# Mus musculus Spg7 Mitochondrial inner membrane m-AAA protease component paraplegin [Q3ULF4]

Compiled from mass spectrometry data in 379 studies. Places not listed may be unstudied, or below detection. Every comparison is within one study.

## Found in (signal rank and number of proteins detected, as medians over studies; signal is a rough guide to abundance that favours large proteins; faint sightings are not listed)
* fetal liver HSPCs: rank 420 of 3800 (1 study)
* intestinal epithelial cells: rank 970 of 7300 (1 study)
* heart left ventricle: rank 770 of 4600 (4 studies, 440 to 1300)
* Th17 cells: rank 940 of 6000 (1 study)
* cardiomyocytes: rank 790 of 3900 (2 studies, 500 to 1100)
* diaphragm: rank 1000 of 6100 (1 study)
* NSC-34 cells: rank 1100 of 6300 (1 study)
* quadriceps muscle: rank 970 of 4700 (2 studies, 650 to 1300)
* subcutaneous adipose tissue: rank 1400 of 8700 (1 study)
* right ventricle: rank 1200 of 4800 (4 studies, 750 to 1700)
* left ventricle: rank 1200 of 4700 (6 studies, 750 to 1700)
* hepatocytes: rank 1400 of 7100 (2 studies, 920 to 2000)
* N9 microglia: rank 1400 of 6300 (1 study)
* gastric epithelial cells: rank 1100 of 4400 (1 study)
* colon epithelium (Mus musculus with Citrobacter rodentium): rank 1400 of 6300 (1 study)
* visceral adipose tissue: rank 1700 of 8700 (1 study)
* brown adipose tissue: rank 1200 of 4600 (9 studies, middle half 1000 to 1700)
* bEnd.3 cells: rank 1400 of 5600 (1 study)
* colon epithelial cells: rank 1400 of 5800 (4 studies, 1100 to 1900)
* muscle: rank 1100 of 3500 (1 study)
* heart: rank 1200 of 4100 (27 studies, middle half 960 to 1700)
* ML-1 cells: rank 1700 of 7000 (1 study)
* thalamus: rank 1900 of 8800 (1 study)
* distal colon: rank 1600 of 6000 (1 study)
* mini-oocytes: rank 1700 of 6000 (1 study)
* proximal colon: rank 1700 of 5900 (1 study)
* left atrium: rank 1600 of 5300 (2 studies, 1500 to 1700)
* gonadal white adipocytes: rank 2000 of 7600 (1 study)
* LLC cells: rank 1700 of 5500 (1 study)
* femur: rank 1900 of 6200 (1 study)
* sperm: rank 1600 of 4200 (3 studies, 1200 to 2300)
* right atrium: rank 1800 of 5500 (2 studies, 1700 to 1900)
* intestinal crypts: rank 1600 of 4100 (1 study)
* intestine: rank 2000 of 6200 (2 studies, 1900 to 2000)
* heart infarct border zone: rank 1300 of 2900 (1 study)
* hepatoma cells: rank 2300 of 8600 (1 study)
* prefrontal cortex: rank 1900 of 5600 (4 studies, 1300 to 2600)
* forearm bone: rank 2100 of 6400 (1 study)
* kidney tubules: rank 2000 of 6100 (2 studies, 1900 to 2100)
* pelvis: rank 2000 of 6100 (1 study)
* kidney: rank 1900 of 5500 (20 studies, middle half 1600 to 2400)
* ileum: rank 2100 of 6100 (1 study)
* KP-1 cells: rank 1600 of 3600 (1 study)
* cortical astrocytes: rank 2200 of 6500 (1 study)
* cortical neurons: rank 2100 of 6000 (3 studies, 1600 to 2400)
* round spermatids: rank 2300 of 7000 (1 study)
* AML cells: rank 2100 of 5600 (1 study)
* cultured hippocampal neurons: rank 1900 of 4400 (1 study)
* Y1 cells: rank 1700 of 3400 (1 study)
* calvaria: rank 2000 of 4600 (1 study)
* bone marrow monocytes: rank 1900 of 4100 (1 study)
* KPK cells: rank 1800 of 3700 (1 study)
* intestinal organoids: rank 2200 of 5300 (2 studies, 1500 to 2900)
* dentate gyrus: rank 2100 of 4700 (1 study)
* full-grown oocytes: rank 1900 of 3800 (2 studies, 1700 to 2100)
* spinal cord macrophages: rank 2800 of 8400 (1 study)
* triceps brachii muscle: rank 1400 of 2000 (1 study)
* skeletal muscle: rank 1700 of 3200 (7 studies, 1100 to 3800)
* soleus muscle: rank 2200 of 4900 (4 studies, 1400 to 2300)
* muscle-tendon junction: rank 1800 of 3400 (1 study)
* Hepa 1-6 cells: rank 2800 of 7800 (1 study)
* cerebral cortex: rank 2600 of 6700 (8 studies, middle half 2300 to 3700)
* podocytes: rank 2800 of 7400 (1 study)
* MH22a cells: rank 2600 of 6300 (1 study)
* late 2-cell embryo: rank 2300 of 5200 (2 studies, 2200 to 2500)
* Paneth cells (Mus musculus with Salmonella enterica): rank 2200 of 4600 (1 study)
* forebrain: rank 2800 of 7600 (1 study)
* spermatocytes: rank 2800 of 7000 (1 study)
* Paneth cells: rank 2200 of 4600 (1 study)
* blastocyst: rank 2400 of 5100 (2 studies, 2000 to 2700)
* liver: rank 2400 of 5300 (60 studies, middle half 1800 to 2900)
* adipose tissue: rank 2700 of 6500 (1 study)
* brain: rank 2600 of 6000 (26 studies, middle half 1900 to 3200)
* mast cells: rank 2700 of 6600 (1 study)
* late 1-cell embryo: rank 2500 of 5200 (2 studies, 2300 to 2600)
* primary neurons: rank 3300 of 9200 (1 study)
* small intestine epithelium: rank 2400 of 4900 (1 study)
* B16 cells: rank 2600 of 5600 (1 study)
* B cells: rank 2800 of 6800 (2 studies, 2600 to 3100)
* RAW264.7 cells (Mus musculus with Streptococcus suis): rank 1800 of 2800 (1 study)
* gastrocnemius muscle: rank 2100 of 3800 (4 studies, 1400 to 2500)
* activated CD4+ T cells: rank 2400 of 4800 (1 study)
* Neuro-2a cells: rank 3000 of 7200 (2 studies, 2700 to 3200)
* alveolar macrophages: rank 2200 of 4000 (1 study)
* MII oocytes: rank 2600 of 5200 (2 studies, 2300 to 2900)
* hypothalamus: rank 2900 of 6700 (4 studies, 2600 to 3400)
* B16-F10 cells: rank 3100 of 7400 (1 study)
* striatum: rank 2900 of 6100 (6 studies, 1600 to 3400)
* GT1-7 cells: rank 2400 of 4200 (1 study)
* MIN6 cells: rank 3400 of 8300 (1 study)
* naive CD4+ T cells: rank 2400 of 4200 (2 studies, 2100 to 2600)
* spermatogonia: rank 3100 of 7300 (1 study)
* spinal cord neural stem cells: rank 2700 of 5400 (1 study)
* activated splenocytes: rank 2600 of 5000 (1 study)
* spleen B cells: rank 2900 of 5900 (2 studies, 2700 to 3100)
* spleen: rank 3300 of 7800 (6 studies, 1700 to 5200)
* testis: rank 2800 of 5500 (6 studies, 1700 to 3200)
* cortex: rank 3100 of 6700 (1 study)
* fibroblasts: rank 3100 of 6400 (2 studies, 2800 to 3400)
* astrocytes: rank 3200 of 6800 (2 studies, 2300 to 4100)
* hippocampus: rank 2900 of 5500 (19 studies, middle half 2400 to 3300)
* lymph node T cells: rank 3200 of 7000 (1 study)
* embryo head: rank 3400 of 7400 (1 study)
* primary myoblasts: rank 2800 of 5000 (2 studies, 1400 to 4100)
* E0771 cells: rank 3100 of 6000 (1 study)
* lung fibroblasts: rank 3300 of 7100 (1 study)
* LM3 cells: rank 3000 of 5800 (1 study)
* cerebellum: rank 3200 of 6600 (5 studies, 1500 to 3500)
* colon: rank 3500 of 7500 (5 studies, 1000 to 6000)
* tendon: rank 2400 of 3600 (1 study)
* oocytes: rank 2800 of 4700 (2 studies, 2000 to 3600)
* BV-2 cells: rank 3600 of 8100 (1 study)
* kidney medullary cells: rank 2600 of 4200 (1 study)
* pancreatic islets: rank 3700 of 8400 (3 studies, 3600 to 4500)
* preosteoclasts: rank 3000 of 5600 (1 study)
* embryonic stem cells: rank 3000 of 5300 (12 studies, middle half 2300 to 3100)
* blood progenitor cells: rank 3700 of 8300 (1 study)
* bone marrow inflammatory monocytes: rank 3400 of 6700 (1 study)
* CGR8 cells: rank 3200 of 6000 (1 study)
* IMG microglial cells: rank 3700 of 7700 (2 studies, 3600 to 3700)
* spinal cord stem cell cultures: rank 2900 of 4900 (1 study)
* immortalized bone marrow-derived macrophages: rank 3200 of 5700 (2 studies, 2600 to 3700)
* neural retina: rank 3400 of 6200 (2 studies, 3000 to 3700)
* small intestine: rank 3300 of 6000 (2 studies, 3300 to 3400)
* bone marrow-derived macrophages: rank 3900 of 7800 (3 studies, 3700 to 4400)
* embryonic fibroblasts: rank 3700 of 6900 (11 studies, middle half 3200 to 4500)
* hematopoietic progenitor cells: rank 3600 of 6600 (1 study)
* naive CD8+ T cells: rank 2900 of 4300 (1 study)
* thoracic aorta: rank 4000 of 7900 (1 study)
* brain endothelial cells: rank 3800 of 7200 (1 study)
* peritoneal macrophages: rank 3700 of 6800 (1 study)
* microglia: rank 3700 of 6800 (4 studies, 2600 to 4100)
* glomerulus: rank 3500 of 6100 (3 studies, 1800 to 3900)
* cytotoxic T cells: rank 3700 of 6700 (2 studies, 3600 to 3800)
* hippocampal neurons: rank 3900 of 7300 (2 studies)
* T cells: rank 3800 of 6800 (2 studies, 2900 to 4600)
* dorsal root ganglion: rank 4100 of 7900 (3 studies, 2700 to 4300)
* large intestine: rank 3900 of 7300 (1 study)
* epididymal white adipose tissue: rank 3600 of 6100 (2 studies, 3300 to 3900)
* Th2 cells: rank 3900 of 7100 (1 study)
* activated B cells: rank 4100 of 7800 (2 studies, 3800 to 4400)
* glomeruli: rank 4600 of 9700 (1 study)
* cancer-associated fibroblasts: rank 3500 of 5500 (1 study)
* cultured microglia: rank 3900 of 7000 (1 study)
* CD4+ T cells: rank 4000 of 7100 (5 studies, 2400 to 4200)
* J774A.1 cells: rank 3700 of 5900 (1 study)
* RAW264.7 cells: rank 3800 of 6200 (1 study)
* gastruloids: rank 3400 of 5000 (1 study)
* CD8+ T cells: rank 4000 of 6900 (8 studies, middle half 3600 to 4500)
* lung: rank 4600 of 8200 (4 studies, 1700 to 5700)
* neural stem cells: rank 4100 of 6500 (2 studies, 2000 to 6100)
* NIH-3T3 cells: rank 4200 of 6800 (3 studies, 3000 to 4500)
* kidney glomerulus: rank 4800 of 8800 (1 study)
* somites: rank 4500 of 7800 (1 study)
* stomach: rank 4500 of 7700 (3 studies, 3700 to 5400)
* anterior presomitic mesoderm: rank 4600 of 7800 (1 study)
* ovary: rank 4300 of 6900 (2 studies, 3500 to 5100)
* tenocytes: rank 4100 of 6200 (1 study)
* C2C12 cells: rank 4500 of 7200 (1 study)
* blood myeloid cells: rank 4100 of 6000 (1 study)
* sciatic nerve: rank 4500 of 7000 (3 studies, 4300 to 4800)
* splenic red pulp macrophages: rank 4500 of 6400 (1 study)
* muscle stem cells: rank 4800 of 6900 (1 study)
* pancreas: rank 5100 of 7400 (2 studies, 4700 to 5500)
* posterior presomitic mesoderm: rank 5200 of 7800 (1 study)

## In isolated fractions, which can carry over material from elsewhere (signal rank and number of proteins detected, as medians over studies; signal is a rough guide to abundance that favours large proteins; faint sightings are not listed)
* brown adipose tissue, mitochondria: rank 300 of 4300 (1 study)
* heart, integral membranes: rank 190 of 1100 (1 study)
* neocortex, 80S ribosomes: rank 350 of 2200 (1 study)
* heart, mitochondria: rank 360 of 2100 (2 studies, 360 to 370)
* kidney, integral membranes: rank 380 of 1700 (1 study)
* neocortex, polysomes: rank 440 of 2000 (1 study)
* hippocampus, autophagic vesicles: rank 440 of 1800 (1 study)
* heart, membranes: rank 640 of 3800 (2 studies, 520 to 760)
* heart left ventricle, soluble fraction: rank 880 of 5500 (1 study)
* intestine, integral membranes: rank 530 of 1900 (1 study)
* heart, decellularized extracellular matrix: rank 690 of 2600 (1 study)
* brown adipocytes, mitochondria: rank 920 of 3200 (1 study)
* hippocampus, synaptosomes: rank 1500 of 8100 (1 study)
* brain, membranes: rank 1100 of 3900 (1 study)
* cerebral cortex, synaptoneurosomes: rank 1600 of 8600 (1 study)
* cerebral cortex, synaptosomes: rank 1500 of 6400 (2 studies, 1300 to 1600)

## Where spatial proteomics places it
* mitochondrion: E14TG2a cells

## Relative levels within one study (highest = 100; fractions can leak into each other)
* right ventricle 100, left ventricle 99, left atrium 56, right atrium 44
* kidney 100, spleen 11, thymus 7, lung 5
* heart 100, brain 64, stomach 53, small intestine 53, down to lung 22
* fractions of 4T1 cells: blebbisomes 100, 2800 g pellet 37, motile vesicles 36, small extracellular vesicles 15, down to large extracellular vesicles 14

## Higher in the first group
* 4 weeks vs 1 week of age, in brain of C57BL/6J mice: 1.6x (n=9)
* Ssbp1 knockout vs control, in ultrapure mitochondria isolated from hearts of 11-week-old mice: 2.2x (n=5)
* Ssbp1 knockout vs control, in ultrapure mitochondria isolated from hearts of 17-week-old mice: 2x (n=5)
* Polrmt knockout vs control, in Percoll-purified mitochondria from hearts of mice: 3.3x (n=9)
* Tfam knockout vs control, in Percoll-purified mitochondria from hearts of mice: 2.6x (n=2)
* Mterf4 knockout vs control, in Percoll-purified mitochondria from hearts of mice: 4x (n=4)
* Lrpprc knockout vs control, in Percoll-purified mitochondria from hearts of mice: 2.9x (n=3)
* Twnk knockout vs control, in Percoll-purified mitochondria from hearts of mice: 2.9x (n=3)
* unilateral ureteral obstruction vs sham operation, in kidney of adult mice: 2.1x (n=5)
* 4 weeks vs 1 week of age, in kidney of C57BL/6J mice: 1.9x (n=10)
* IMT vs vehicle, both on a chow diet, in liver tissue of adult male C57BL/6N mice on a chow diet: 1.9x (n=3)
* IMT vs vehicle, both on a high-fat diet, in liver tissue of adult male C57BL/6N mice on a high-fat diet: 2.2x (n=3)
* IMT vs vehicle, both on a chow diet, in ultrapure mitochondria isolated from liver of adult male C57BL/6N mice on a chow diet: 1.6x (n=3)
* IMT vs vehicle, both on a high-fat diet, in ultrapure mitochondria isolated from liver of adult male C57BL/6N mice on a high-fat diet: 1.8x (n=3)
* liver-specific Lonp1 knockout vs wild type, in liver of mice: 2.5x (n=3)
* pirfenidone vs vehicle in Nedd4-2 conditional knockout mice, in lungs of adult mice with doxycycline-inducible Nedd4-2 deletion in lung epithelial cells and littermate controls: 1.6x (n=8)
* 4F mini-oocytes (day 21) vs in vivo fully grown oocytes, in oocyte-like cells (mini-oocytes) induced in culture from mouse embryonic stem cells vs fully grown oocytes collected from ovaries of mice: 1.9x (n=3)
* 8F mini-oocytes (day 21) vs in vivo fully grown oocytes, in oocyte-like cells (mini-oocytes) induced in culture from mouse embryonic stem cells vs fully grown oocytes collected from ovaries of mice: 1.8x (n=3)
* postnatal day 15 vs day 10, in oocytes isolated from mouse ovaries: 2.2x (n=6)
* Mfn2 knockout vs control, at 8 weeks, in YFP-high sorted Purkinje neurons of mice: 2.2x (n=3)
* zygotene vs leptotene spermatocytes, in sorted male germ cells from mouse testis: 1.9x (n=3)
* cold (5 °C) vs thermoneutral (30 °C), 3 weeks, in subcutaneous white adipose tissue of male C57BL/6J mice: 2.6x (n=5)

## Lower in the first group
* activated vs naive, in primary B cells from mouse lymph nodes: 2.9x (n=3)
* anti-IgM (40 h) vs naive, in B cells purified from lymph nodes of adult C57BL/6 mice: 1.7x (n=3)
* anti-IgM + anti-CD40 (40 h) vs naive, in B cells purified from lymph nodes of adult C57BL/6 mice: 1.7x (n=3)
* wild-type C. rodentium-attached cells (6 dpi) vs uninfected, in EpCAM+ colonic epithelial cells sorted from distal colon of C57BL/6 mice: 1.5x (n=3)
* CRM12 C. rodentium-attached cells (6 dpi) vs uninfected, in EpCAM+ colonic epithelial cells sorted from distal colon of C57BL/6 mice: 1.4x (n=3)
* Usp30 knockout vs wild type, both restimulated with anti-CD3 for 4.5 h, in in vitro activated cytotoxic T lymphocytes from mouse, maintained in IL-2: 11x (n=4)
* serum/LIF steady state vs 2iL ground state, in mouse E14Tg2a embryonic stem cells: 1.9x (n=3)
* 72 h vs 0 h, in mouse embryonic stem cell-derived gastruloids: 2.1x (n=3)
* 96 h vs 0 h, in mouse embryonic stem cell-derived gastruloids: 2.3x (n=3)
* 120 h vs 0 h, in mouse embryonic stem cell-derived gastruloids: 1.5x (n=3)

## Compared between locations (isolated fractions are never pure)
* MoVes vs small EVs, in extracellular vesicles from mouse 4T1 breast cancer cells: 2.8x higher (n=3)
* MoVes vs large EVs, in extracellular vesicles from mouse 4T1 breast cancer cells: 2.1x higher (n=3)
* CD11b-high vs CD11b-low precursors, both from control mice, in Mus musculus bone marrow monocytes: 1.5x higher (n=4)
* heart vs brown adipose tissue, in Mus musculus mitochondria: 2.1x higher (n=5)
* kidney vs brain, in Mus musculus: 1.6x higher (n=2)
* left atrium vs left ventricle, in heart tissue of mice: 1.8x lower (n=3)
* liver vs heart, in Mus musculus mitochondria: 1.7x lower (n=5)
* lung vs kidney, in Mus musculus: 26x lower (n=3)
* lung vs liver, ZT10, in Mus musculus nuclear extract: 2.9x lower (n=3)
* nucleus vs whole cell input, in mouse neural stem cells: 1.8x higher (n=4)
* right atrium vs right ventricle, in heart tissue of mice: 2.3x lower (n=3)